**Oryza sativa Os01g0624000, Neutral ceramidase**

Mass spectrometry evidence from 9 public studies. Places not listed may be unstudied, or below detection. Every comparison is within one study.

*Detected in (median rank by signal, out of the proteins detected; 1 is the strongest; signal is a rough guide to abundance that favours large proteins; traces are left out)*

• anther	#240 of 1700 (1 study)
• seed	#1100 of 6000 (1 study)
• leaf (Oryza sativa with Magnaporthe oryzae)	#830 of 2300 (1 study)
• shoot	#1400 of 4300 (1 study)
• shoot (Oryza sativa with Rhizoctonia solani)	#1400 of 4300 (1 study)
• leaf	#2100 of 7500 (5 studies, 1400 to 4400)
• seedling	#1700 of 4200 (1 study)
• cultured cells	#1200 of 1900 (1 study)

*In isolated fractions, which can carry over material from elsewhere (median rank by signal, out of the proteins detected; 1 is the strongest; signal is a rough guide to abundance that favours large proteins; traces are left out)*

• shoot, extracellular vesicles (Oryza sativa with Rhizoctonia solani)	#570 of 3300 (1 study)

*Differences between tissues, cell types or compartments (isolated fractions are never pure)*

• seed vs leaf [Oryza sativa]: 2.2x higher (n=3)